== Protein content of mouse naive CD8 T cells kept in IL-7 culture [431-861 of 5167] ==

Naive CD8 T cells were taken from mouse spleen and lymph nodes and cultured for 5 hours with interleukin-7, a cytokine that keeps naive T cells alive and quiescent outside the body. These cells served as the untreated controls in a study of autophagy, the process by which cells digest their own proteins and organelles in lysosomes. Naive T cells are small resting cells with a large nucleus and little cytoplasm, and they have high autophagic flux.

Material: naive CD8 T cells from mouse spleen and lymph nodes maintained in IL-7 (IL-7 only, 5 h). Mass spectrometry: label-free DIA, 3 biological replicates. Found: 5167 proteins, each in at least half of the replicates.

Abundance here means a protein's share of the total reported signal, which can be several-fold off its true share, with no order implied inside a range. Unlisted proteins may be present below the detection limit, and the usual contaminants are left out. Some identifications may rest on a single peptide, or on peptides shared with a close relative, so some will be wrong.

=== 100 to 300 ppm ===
  Abcb6
  Abce1
  Acadl
  Acsf2
  Add1
  Ago2
  Ahsa1
  Ak2
  Akap13
  Alyref
  Anxa11
  Anxa2
  Anxa7
  Ap2b1
  Api5
  Arcn1
  Arhgap1
  Arl6ip5
  Arpc2
  Ass1
  Atp5mf
  Atp5mg
  Atp5pd
  Atp8b4
  Bclaf1
  Bin1
  Btf3
  Bzw1
  C3
  Cad
  Capn1
  Cbr1
  Cbx1
  Ccar1
  Ccar2
  Cd5
  Cd8b
  Cdc5l
  Cdc73
  Champ1
  Chchd3
  Chd4
  Chmp1b1
  Chmp4b
  Cmas
  Cmpk1
  Cnbp
  Cndp2
  Cnn3
  Cnp
  Copa
  Copb2
  Coro1b
  Coro7
  Cpne1
  Cpsf6
  Crlf3
  Csk
  Cstf2
  Ctsc
  Cycs
  Dazap1
  Ddb1
  Ddx1
  Ddx39a
  Ddx3x
  Ddx46
  Dgka
  Dglucy
  Diaph1
  Dld
  Dnaja2
  Dnm2
  Dock11
  Dock8
  Dpp4
  Eef1b
  Eif2s3y
  Eif3b
  Eif3c
  Eif3d
  Eif3e
  Eif3h
  Eif3l
  Eif4a1
  Eif4b
  Eif4g1
  Erap1
  Erh
  Esd
  Etfa
  Etfb
  Farsb
  Fasn
  Fh
  Fkbp3
  Fnbp1
  Frg1
  Fubp3
  Fus
  Fyn
  G6pdx
  Ganab
  Gar1
  Gart
  Gemin5
  Gimap1
  Gimap7
  Gimap9
  Gm2a
  Gnai2
  Gpd1l
  Gsr
  Gstp1
  Gtf2i
  H1-0
  H2-D1
  H2-K1
  H2az1/H2az2
  H3-5/H3-3a
  Hdgf
  Hexb
  Hint1
  Hnrnpa0
  Hnrnpul1
  Hpcal1
  Hsd11b1
  Hsph1
  Hyou1
  Iars1
  Idh2
  Idh3a
  Ikzf1
  Impa1
  Inpp5d
  Insrr
  Itgb2
  Ivd
  Kars1
  Kbtbd11
  Khdrbs1
  Kif5b
  Lck
  Lgals1
  Lrpprc
  Lsm8
  Luc7l
  Luc7l2
  Lypla2
  Macf1
  Map4
  Mapk1
  Mapre1
  Mat2a
  Mbnl1
  Mcm3
  Mcm6
  Me2
  Mecp2
  Mndal
  Mocs3
  Mogs
  Mta2
  Mtrex
  Myl12a
  Myl6
  Nans
  Nap1l4
  Ndufs1
  Nhp2
  Nipbl
  Nolc1
  Npc2
  Nsf
  Nsun2
  Nucks1
  Nudc
  Nup153
  Nup155
  Nup205
  Nup214
  Nup93
  Nup98
  Ogdh
  Ostf1
  Paics
  Parp1
  Pcna
  Pcnp
  Pdcd10
  Pdhb
  Pds5a
  Pfas
  Pfkp
  Pgam1
  Pgd
  Pgm2
  Phf5a
  Pi4ka
  Plaa
  Plac8
  Pml
  Pnkp
  Pnn
  Poldip3
  Polr2a
  Polr2b
  Ppib
  Ppm1g
  Ppp1r8
  Ppp2cb
  Prdx3
  Prkar1a
  Prkcsh
  Prkdc
  Prpf31
  Prps1
  Psma2
  Psma4
  Psma5
  Psma6
  Psmb1
  Psmb2
  Psmb4
  Psmc2
  Psmd1
  Psmd11
  Psmd2
  Psmd3
  Pygb
  Qdpr
  Rab1a
  Rab5c
  Rab7a
  Rab8a
  Rad23b
  Ranbp3
  Rangap1
  Rars1
  Rassf2
  Rbbp4
  Rbks
  Rbm3
  Rbm39
  Rbmxl1
  Rcc1
  Rcsd1
  Rfc1
  Rhoa
  Rigi
  Rnf213
  Rnps1
  Rpa1
  Rpl21
  Rpl22
  Rpl24
  Rpl27
  Rpl27a
  Rpl35
  Rpl36
  Rpl37a
  Rprd1b
  Rps12
  Rps20
  Rps21
  Rps23
  Rps24
  Rps27l
  Rps28
  Rps6ka3
  Rsl1d1
  Ruvbl1
  S100a13
  Sae1
  Safb
  Sars1
  Sars2
  Sart3
  Satb1
  Scp2
  Sdha
  Sec61a1
  Septin7
  Sf1
  Sf3b6
  Sfxn1
  Sfxn3
  Shmt2
  Slc25a11
  Slc25a12
  Slc25a4
  Smarca4
  Smarca5
  Smarcc2
  Smchd1
  Smu1
  Snrpa1
  Snrpb/Snrpn
  Snrpb2
  Son
  Spcs2
  Srp72
  Srsf4
  Srsf7
  St13
  Stat3
  Stat5b
  Stk10
  Stk26
  Stk4
  Stom
  Sucla2
  Suclg1
  Suclg2
  Sugt1
  Supt5h
  Surf6
  Taf15
  Tap1
  Tcerg1
  Tgtp2/Tgtp1
  Themis
  Thumpd1
  Tma7
  Tmsb10
  Tomm34
  Top1
  Tpm4
  Tpt1
  Tra2b
  Trmt6
  Twf2
  U2af1
  U2af2
  Uba2
  Ubtf
  Uqcrfs1
  Usp5
  Usp7
  Vapa
  Vav1
  Vdac3
  Vrk1
  Wars1
  Was
  Wasf2
  Wipf1
  Xpo1
  Ywhah
  Zap70
  Zc3h11a
  Zfand2b
  Znf451
  Zyx

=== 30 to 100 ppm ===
  Acly
  Actl6a
  Add3
  Adk
  Adsl
  Aldh18a1
  Ap1b1
  Arhgap15
  Atp5f1d
  Atp5me
  B4galnt1
  Bcap31
  Capg
  Chd1l
  Cnot1
  Copb1
  Crip1
  Ctsd
  Ddx19a
  Dlst
  Eif3i
  Eif4h
  Esyt2
  Fen1
  Fyb1
  Gars1
  Gatad2b
  Glipr2
  Gls
  Grap2
  Hars1
  Hist2h2aa1
  Hm13
  Hmgn1
  Hsd17b10
  Kcnab2
  Larp1
  Lsm6
  Mcm2
  Mcm5
  Morc3
  Pabpn1
  Pdha1
  Pds5b
  Ppp1r12a
  Prpf40a
  Prrc2c
  Psap
  Psmb6
  Psmc1
  Psmc3
  Pura
  Rab21
  Rexo2
  Rgs10
  Rnmt
  Rpl32
  Rpl38
  Rpl9
  Rps17
  Rras2
  Rtcb
  Sart1
  Sdhb
  Sec22b
  Septin6
  Sf3a3
  Sh3bp1
  Sh3gl1
  Spcs3
  Tmod3
  Trip12
  Tuba4a
  Tut7
  Vps52
  Yars1
  Znf638